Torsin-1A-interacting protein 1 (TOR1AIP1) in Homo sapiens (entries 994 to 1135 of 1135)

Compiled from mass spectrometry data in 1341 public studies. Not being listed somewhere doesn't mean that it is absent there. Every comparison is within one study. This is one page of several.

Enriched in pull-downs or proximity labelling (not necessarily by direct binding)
- HILPDA-TurboID pull-down vs NES-TurboID pull-down, in streptavidin pull-downs from human RCC4 clear cell renal carcinoma cells expressing TurboID fusions: 3x (n=2)
- PP-2 probe (5 µM) vs null probe (20 µM), in biotin-azide Neutravidin pull-downs of photo-crosslinked probe-labelled proteins from human SJSA-1 cells: quantified only in PP-2 probe (n=4)
- OB-b3 probe vs parent compound OB-b alone, in streptavidin-type (NeutrAvidin) enrichment of probe-labelled proteins from human SJSA-1 cells: quantified only in probe (n=4)
- probe PP-2 vs parent compound without probe, in biotin-neutravidin enrichments of photo-crosslinked, clicked proteins from human SJSA-1 osteosarcoma cells: quantified only in probe (n=4)
- Env BioID vs negative control, in BioID proximity-labelled proteins from human T-REx HEK293 cells: 5.3x (n=4)
- NS2A BioID vs negative control, in BioID proximity-labelled proteins from human T-REx HEK293 cells: 6.5x (n=3)
- NS2B BioID vs negative control, in BioID proximity-labelled proteins from human T-REx HEK293 cells: 6x (n=4)
- NS4A BioID vs negative control, in BioID proximity-labelled proteins from human T-REx HEK293 cells: 21x (n=4)
- NS4B BioID vs negative control, in BioID proximity-labelled proteins from human T-REx HEK293 cells: 11x (n=4)
- TRF2 ChIP vs IgG ChIP, in anti-telomere-factor ChIP pull-downs of crosslinked chromatin from human U2OS cells: quantified only in TRF2 ChIP (n=4)
- TRF2 ChIP vs IgG ChIP, in anti-TRF2 ChIP from crosslinked human U2OS cells vs anti-IgG ChIP from crosslinked human U2OS cells: quantified only in TRF2 ChIP (n=4)

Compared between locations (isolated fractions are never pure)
- embryonal carcinoma cells vs foreskin fibroblasts, in Homo sapiens: 2x lower (n=3)
- primary adipocytes vs stromal vascular fraction, in Homo sapiens: 4.2x lower (n=7)
- heparin cation exchange peak vs protein extract, in guanidine-HCl extracts of thoracic aortic aneurysm tissue from patients: 3.2x higher (n=4)
- membrane/organelle fraction vs cytosol, resting cells, in Homo sapiens CD4+ T cells: 5.3x higher (n=3)
- isolated cerebral vessels vs bulk cortical tissue, in cortical brain tissue of healthy adult humans: 6x higher (n=4)
- cultured fibroblasts vs cultured keratinocytes, in Homo sapiens: 2x lower (n=5)
- embryonic stem cells vs foreskin fibroblasts, in Homo sapiens: 2.4x lower (n=3)
- epithelium overlying fibroblastic foci vs IPF alveoli, in laser-capture microdissected formalin-fixed lung tissue from humans: 3.1x higher (n=11)
- fibroblasts vs embryonic stem cells, in Homo sapiens: 1.8x higher (n=3)
- fibroblasts vs iPSCs, in Homo sapiens: 1.6x higher (n=3)
- foreskin fibroblasts vs H9 embryonic stem cells, in Homo sapiens: 1.7x higher (n=3)
- foreskin fibroblasts vs HS980 embryonic stem cells, in Homo sapiens: 2.4x higher (n=3)
- nuclear vs cytoplasmic fraction, mock-infected, in Homo sapiens foreskin fibroblasts: 12x higher (n=3)
- tumor cell regions vs cancer-associated fibroblast regions, in Homo sapiens: 2x higher (n=3)
- nuclear fraction vs cytoplasmic fraction, in Homo sapiens HEK293F cells: 5.5x higher (n=4)
- microsomes vs cell lysate, in human HEK293T cells expressing cleavable epitope-tagged REEP5: 2.6x higher (n=3)
- HT-29 cells vs iPSCs, in Homo sapiens: 1.8x higher (n=3)
- neurites vs somata, wild-type ZNF804A, in Homo sapiens iPSC-derived cortical neurons: 2.2x lower (n=5)
- KURAMOCHI vs OVSAHO cells, in Homo sapiens: 2x higher (n=6)
- KURAMOCHI vs NIHOVCAR3 cells, in Homo sapiens: 2.7x higher (n=6)
- KURAMOCHI vs CAOV3 cells, in Homo sapiens: 2.4x higher (n=6)
- liver sinusoidal endothelial cells vs hepatocytes, in Homo sapiens: 1.9x lower (n=3)
- MCF-7 vs HEK293 cells, in Homo sapiens: 2.3x higher (n=3)
- MoVes vs small EVs, in extracellular vesicles from human MDA-MB-231 breast cancer cells: 34x higher (n=3)
- nucleus vs cytosol, in human neural stem cells: 2.3x higher (n=4)
- hSYN1::dTomato+ neurons vs SOX2::EGFP+ progenitors at day 40, in Homo sapiens: 1.4x lower (n=3)
- stroma vs tumor epithelium, in Homo sapiens: 3.5x lower (n=15)
- PC3 vs 22RV1 cells, both vehicle controls in full medium, in Homo sapiens: 2.6x lower (n=2)
- RKO cells vs iPSCs, in Homo sapiens: 2x higher (n=3)
- skull vs vertebra, in Homo sapiens: 1.6x lower (n=15)
- whole adipose tissue vs stromal vascular fraction, in Homo sapiens: 1.9x lower (n=7)

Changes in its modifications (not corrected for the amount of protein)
- K308 ubiquitylation (GlyGly on lysine) (Q5JTV8): atrial fibrillation vs sinus rhythm, in left atrial appendage tissue of patients undergoing cardiac valve surgery: 1.5x lower (n=3)
- S135 phosphorylation (Q5JTV8): HBSS starvation (1 h) vs fed DMEM, in human A549 cells: 3.6x higher (n=6)
- S135 phosphorylation (Q5JTV8): 10% serum (10 min) vs untreated, in human DLD-1 cells: 2.5x lower (n=4)
- S135 phosphorylation (Q5JTV8): 10% serum (10 min) vs untreated, in human HaCaT cells: 2.3x lower (n=4)
- S135 phosphorylation (Q5JTV8): 10% serum (10 min) vs untreated, in human MIA PaCa-2 cells: 1.9x lower (n=4)
- S143 phosphorylation (Q5JTV8): HBSS starvation (1 h) vs fed DMEM, in human A549 cells: 1.5x lower (n=6)
- S143 phosphorylation (Q5JTV8): CRP-XL (10 µg/ml, 5 min) vs resting, in washed blood platelets from healthy adult volunteers: 1.4x lower (n=5)
- S143 phosphorylation (Q5JTV8): prostaglandin E2 vs untreated, in human primary CD8+ T cells: 3.3x lower (n=5)
- S143 phosphorylation (Q5JTV8): activation for 15 min vs unstimulated, in human Jurkat T cells: 2.4x higher (n=3)
- S143 phosphorylation (Q5JTV8): activation for 6 h vs unstimulated, in human Jurkat T cells: 3.5x higher (n=3)
- S143 phosphorylation (Q5JTV8): activation for 18 h vs unstimulated, in human Jurkat T cells: 3.9x higher (n=3)
- S143 phosphorylation (Q5JTV8): 500 nM HSND80 (4 h) vs DMSO, in human MDA-MB-231 breast cancer cells: 2.6x lower (n=4)
- S143 phosphorylation (Q5JTV8): 18 nM carfilzomib (24 h) vs DMSO, in human MM.1S multiple myeloma cells: 7.1x lower (n=3)
- S154 phosphorylation (Q5JTV8): hypoxia and glucose deprivation vs normoxia and glucose-replete, in human 5637 bladder cancer cells: 2.8x higher (n=3)
- S154 phosphorylation (Q5JTV8): CT45 siRNA vs control siRNA, untreated, in human 59M ovarian cancer cells: 2.1x higher (n=4)
- S154 phosphorylation (Q5JTV8): CT45 siRNA vs control siRNA, carboplatin, in human 59M ovarian cancer cells: 1.8x higher (n=4)
- S154 phosphorylation (Q5JTV8): 10% serum (10 min) vs untreated, in human BT-474 cells: 30x higher (n=4)
- S154 phosphorylation (Q5JTV8): 10% serum (10 min) vs untreated, in human cardiac myocytes (HCM) in culture: 62x higher (n=4)
- S154 phosphorylation (Q5JTV8): 10% serum (10 min) vs untreated, in human DLD-1 cells: 6.9x higher (n=4)
- S154 phosphorylation (Q5JTV8): 10% serum (10 min) vs untreated, in human HaCaT cells: 5.2x higher (n=4)
- S154 phosphorylation (Q5JTV8): Salmonella infection (30 min) vs uninfected, in human HCT116 cells: 1.5x higher (n=3)
- S154 phosphorylation (Q5JTV8): activation for 15 min vs unstimulated, in human Jurkat T cells: 2.4x higher (n=3)
- S154 phosphorylation (Q5JTV8): activation for 6 h vs unstimulated, in human Jurkat T cells: 3.5x higher (n=3)
- S154 phosphorylation (Q5JTV8): activation for 18 h vs unstimulated, in human Jurkat T cells: 1.9x higher (n=3)
- S154 phosphorylation (Q5JTV8): 2 µM rosiglitazone vs solvent control, in differentiated human SGBS adipocytes at day 12: 3.7x lower (n=4)
- S156 phosphorylation (Q5JTV8): overnight delay vs direct processing, both snap-frozen, in mononuclear cells from acute myeloid leukemia patient blood, snap-frozen: 1.9x lower (n=2)
- S156 phosphorylation (Q5JTV8): MRTX1257 (24 h) vs DMSO, in human MIA PaCa-2 pancreatic cancer cells: 1.6x higher (n=4)
- S156 phosphorylation (Q5JTV8): USP7 inhibitor (2 h) vs untreated, in human retinal pigment epithelial cells: 1.3x lower (n=3)
- S156 phosphorylation (Q5JTV8): okadaic acid vs untreated, in human retinal pigment epithelial cells: 2.1x lower (n=3)
- S156 phosphorylation (Q5JTV8): 2 µM rosiglitazone vs solvent control, in differentiated human SGBS adipocytes at day 12: 3.5x lower (n=4)
- S156 phosphorylation (Q5JTV8): differentiated adipocytes (solvent) vs preadipocytes, in differentiated human SGBS adipocytes at day 12 vs human SGBS preadipocytes: 2x higher (n=4)
- S156 phosphorylation (Q5JTV8): LB-100 (4 µM, 12 h) vs untreated, in human SW-480 colorectal adenocarcinoma cells: 2x lower (n=4)
- S156 phosphorylation (Q5JTV8): MRTX1257 (72 h) vs DMSO, in human SW837 colorectal cancer cells: 2x higher (n=4)
- S156 and/or S157 phosphorylation (Q5JTV8): cardiac progenitor cell EVs (30 min) vs PBS, in human HMEC-1 microvascular endothelial cells: 1.6x lower (n=3)
- S156 and/or S157 phosphorylation (Q5JTV8): calcium ionophore-derived EVs (30 min) vs PBS, in human HMEC-1 microvascular endothelial cells: 1.8x higher (n=3)
- S156 and/or S157 phosphorylation (Q5JTV8): insulin (10 nM, 15 min) vs unstimulated, in human SH-SY5Y neuroblastoma cells, serum-starved for 4 h: 1.6x lower (n=5)
- S156 and/or S157 phosphorylation (Q5JTV8): SCF (8 min) vs untreated, in human skin-derived mast cells cultured from skin: 4.2x lower (n=3)
- S156 and/or S157 phosphorylation (Q5JTV8): SCF (8 min) vs untreated, in human skin-derived mast cells cultured from foreskin tissue: 4.2x lower (n=3)
- S157 phosphorylation (Q5JTV8): hypoxia and glucose deprivation vs normoxia and glucose-replete, in human 5637 bladder cancer cells: 1.6x higher (n=3)
- S157 phosphorylation (Q5JTV8): MRTX1257 (24 h) vs DMSO, in human NCI-H358 lung cancer cells: 1.3x higher (n=4)
- S157 phosphorylation (Q5JTV8): overnight delay vs direct processing, both snap-frozen, in mononuclear cells from acute myeloid leukemia patient blood, snap-frozen: 2x lower (n=2)
- S157 phosphorylation (Q5JTV8): USP7 inhibitor (2 h) vs untreated, in human retinal pigment epithelial cells: 1.3x lower (n=3)
- S157 phosphorylation (Q5JTV8): okadaic acid vs untreated, in human retinal pigment epithelial cells: 2.1x lower (n=3)
- S157 phosphorylation (Q5JTV8): 2 µM rosiglitazone vs solvent control, in differentiated human SGBS adipocytes at day 12: 4x lower (n=4)
- S157 phosphorylation (Q5JTV8): differentiated adipocytes (solvent) vs preadipocytes, in differentiated human SGBS adipocytes at day 12 vs human SGBS preadipocytes: 1.9x higher (n=4)
- S157 phosphorylation (Q5JTV8): MRTX1257 (24 h) vs DMSO, in human SW837 colorectal cancer cells: 1.7x higher (n=4)
- S157 phosphorylation (Q5JTV8): MRTX1257 (72 h) vs DMSO, in human SW837 colorectal cancer cells: 2.4x higher (n=4)
- S163 phosphorylation (Q5JTV8): 30 min anti-IgM stimulation vs unstimulated, both with DMSO solvent, in human BL-2 Burkitt lymphoma cells: 1.3x lower (n=2)
- S186 phosphorylation (Q5JTV8): HBSS starvation (1 h) vs fed DMEM, in human A549 cells: 2.7x lower (n=6)
- S207 phosphorylation (Q5JTV8): 10% serum (10 min) vs untreated, in human HaCaT cells: 3.9x higher (n=4)
- S215 phosphorylation (Q5JTV8): hypoxia and glucose deprivation vs normoxia and glucose-replete, in human 5637 bladder cancer cells: 1.6x higher (n=3)
- S215 phosphorylation (Q5JTV8): RICTOR shRNA vs scrambled shRNA, both after ionizing irradiation, in human ACHN kidney cancer cells with RICTOR shRNA vs human ACHN kidney cancer cells with scrambled shRNA: 2.1x lower (n=4)
- S215 phosphorylation (Q5JTV8): monkeypox virus infection (24 h) vs mock, in human foreskin fibroblast HFF-1 cells: 1.7x higher (n=5)
- S215 phosphorylation (Q5JTV8): lapatinib (24 h) vs DMSO, in human OE19 oesophageal adenocarcinoma cells: 12x lower (n=3)
- S215 phosphorylation (Q5JTV8): 2 µM rosiglitazone vs solvent control, in differentiated human SGBS adipocytes at day 12: 1.8x lower (n=4)
- S215 phosphorylation (Q5JTV8): differentiated adipocytes (solvent) vs preadipocytes, in differentiated human SGBS adipocytes at day 12 vs human SGBS preadipocytes: 3.6x higher (n=4)
- S215 phosphorylation (Q5JTV8): LB-100 (4 µM, 12 h) vs untreated, in human SW-480 colorectal adenocarcinoma cells: 1.6x lower (n=4)
- S242 phosphorylation (Q5JTV8): 4 days vs 0 min of differentiation, in human pluripotent stem cells differentiating into cerebral organoids: 1.3x lower (n=4)
- S242 phosphorylation (Q5JTV8): 8 days vs 0 min of differentiation, in human pluripotent stem cells differentiating into cerebral organoids: 1.7x lower (n=4)
- S245 phosphorylation (Q5JTV8): vvDD-IL2 vaccinia virus infection vs mock, in human PANC-1 pancreatic carcinoma cells: 1.5x higher (n=4)
- S254 phosphorylation (Q5JTV8): SCF (8 min) vs untreated, in human skin-derived mast cells cultured from skin: 5x higher (n=3)
- S305 phosphorylation (Q5JTV8): 18 nM carfilzomib (24 h) vs DMSO, in human MM.1S multiple myeloma cells: 11x lower (n=3)
- S305 phosphorylation (Q5JTV8): SCF (8 min) vs untreated, in human skin-derived mast cells cultured from skin: 3.3x higher (n=3)
- S315 phosphorylation (Q5JTV8): HBSS starvation (1 h) vs fed DMEM, in human A549 cells: 1.8x lower (n=6)
- S315 phosphorylation (Q5JTV8): 30 min anti-IgM stimulation vs unstimulated, both with DMSO solvent, in human BL-2 Burkitt lymphoma cells: 1.8x lower (n=2)
- S315 phosphorylation (Q5JTV8): 10% serum (10 min) vs untreated, in human cardiac myocytes (HCM) in culture: 12x higher (n=4)
- S315 phosphorylation (Q5JTV8): MRTX1257 (24 h) vs DMSO, in human MIA PaCa-2 pancreatic cancer cells: 1.7x lower (n=4)
- S315 phosphorylation (Q5JTV8): cisplatin for 24 h vs untreated, V5 control cells, in human OVCAR5 ovarian cancer cells: 1.8x higher (n=4)
- S315 phosphorylation (Q5JTV8): copanlisib plus subasumstat (24 h) vs vehicle control (24 h), in human pancreatic ductal adenocarcinoma cells: 4.6x higher (n=3)
- S315 phosphorylation (Q5JTV8): DYRK1B-SFB overexpression (doxycycline, 36 h) vs DYRK1B control line, in human RPE1 epithelial cells: 1.7x lower (n=2)
- S315 phosphorylation (Q5JTV8): 4 days vs 0 min of differentiation, in human pluripotent stem cells differentiating into cerebral organoids: 1.5x lower (n=4)
- S315 phosphorylation (Q5JTV8): 8 days vs 0 min of differentiation, in human pluripotent stem cells differentiating into cerebral organoids: 1.6x lower (n=4)
- S315 phosphorylation (Q5JTV8): LB-100 (4 µM, 12 h) vs untreated, in human SW-480 colorectal adenocarcinoma cells: 1.5x higher (n=4)
- S315 phosphorylation (Q5JTV8): MRTX1257 (72 h) vs DMSO, in human SW837 colorectal cancer cells: 1.6x lower (n=4)
- S315 phosphorylation (Q5JTV8): lipid-tethered Siglec-9 glycopolypeptide vs vehicle, both with LPS for 5 min, in CMAS knockout THP-1 macrophages stimulated with LPS: 2x higher (n=3)
- S317 phosphorylation (Q5JTV8): vvDD-IL2 vaccinia virus infection vs mock, in human PANC-1 pancreatic carcinoma cells: 1.7x higher (n=4)
- S317 phosphorylation (Q5JTV8): DYRK1A(WT)-SFB overexpression vs parental, in human RPE-1 retinal pigment epithelial cells: 1.4x lower (n=4)
- S317 phosphorylation (Q5JTV8): kinase-dead DYRK1A(K188R)-SFB vs wild-type DYRK1A-SFB overexpression, in human RPE-1 retinal pigment epithelial cells: 1.4x higher (n=4)
- S79 phosphorylation (Q5JTV8): CT45 siRNA vs control siRNA, untreated, in human 59M ovarian cancer cells: 1.9x lower (n=4)
- S79 phosphorylation (Q5JTV8): MRTX1257 (72 h) vs DMSO, in human NCI-H358 lung cancer cells: 2.4x higher (n=4)
- S79 phosphorylation (Q5JTV8): USP7 inhibitor (2 h) vs untreated, in human retinal pigment epithelial cells: 1.6x lower (n=3)
- S79 phosphorylation (Q5JTV8): USP7 inhibitor (4 h) vs untreated, in human retinal pigment epithelial cells: 1.9x lower (n=2)
- S79 phosphorylation (Q5JTV8): okadaic acid vs untreated, in human retinal pigment epithelial cells: 1.5x lower (n=3)
- S79 phosphorylation (Q5JTV8): MRTX1257 (72 h) vs DMSO, in human SW837 colorectal cancer cells: 1.8x higher (n=4)
- T20 phosphorylation (Q5JTV8): vvDD-IL2 vaccinia virus infection vs mock, in human PANC-1 pancreatic carcinoma cells: 1.4x lower (n=4)
- T220 phosphorylation (Q5JTV8): hypoxia and glucose deprivation vs normoxia and glucose-replete, in human 5637 bladder cancer cells: 1.6x higher (n=3)
- T220 phosphorylation (Q5JTV8): CT45 siRNA vs control siRNA, carboplatin, in human 59M ovarian cancer cells: 1.7x lower (n=4)
- T220 phosphorylation (Q5JTV8): DYRK1B-SFB overexpression (doxycycline, 36 h) vs DYRK1B control line, in human RPE1 epithelial cells: 1.8x higher (n=2)
- T220 phosphorylation (Q5JTV8): DYRK1A(WT)-SFB overexpression vs parental, in human RPE-1 retinal pigment epithelial cells: 1.6x higher (n=4)
- T220 phosphorylation (Q5JTV8): kinase-dead DYRK1A(K188R)-SFB vs wild-type DYRK1A-SFB overexpression, in human RPE-1 retinal pigment epithelial cells: 1.6x lower (n=4)
- T220 phosphorylation (Q5JTV8): 2 µM rosiglitazone vs solvent control, in differentiated human SGBS adipocytes at day 12: 1.8x lower (n=4)
- T220 phosphorylation (Q5JTV8): differentiated adipocytes (solvent) vs preadipocytes, in differentiated human SGBS adipocytes at day 12 vs human SGBS preadipocytes: 3.9x higher (n=4)
- T220 phosphorylation (Q5JTV8): LB-100 (4 µM, 12 h) vs untreated, in human SW-480 colorectal adenocarcinoma cells: 1.5x lower (n=4)
- T286 phosphorylation (Q5JTV8): HBSS starvation (1 h) vs fed DMEM, in human A549 cells: 2.3x lower (n=6)
- T286 phosphorylation (Q5JTV8): 10% serum (10 min) vs untreated, in human cardiac myocytes (HCM) in culture: 4.7x higher (n=4)
- T294 phosphorylation (Q5JTV8): 10% serum (10 min) vs untreated, in human DLD-1 cells: 5.6x higher (n=4)
- T294 phosphorylation (Q5JTV8): 10% serum (10 min) vs untreated, in human HaCaT cells: 3.6x higher (n=4)
- T294 phosphorylation (Q5JTV8): 10% serum (10 min) vs untreated, in human ML-1 cells: 14x higher (n=4)
- T47 phosphorylation (Q5JTV8): HBSS starvation (1 h) vs fed DMEM, in human A549 cells: 1.6x lower (n=6)
- Y200 phosphorylation (Q5JTV8): 10% serum (10 min) vs untreated, in human MIA PaCa-2 cells: 26x lower (n=4)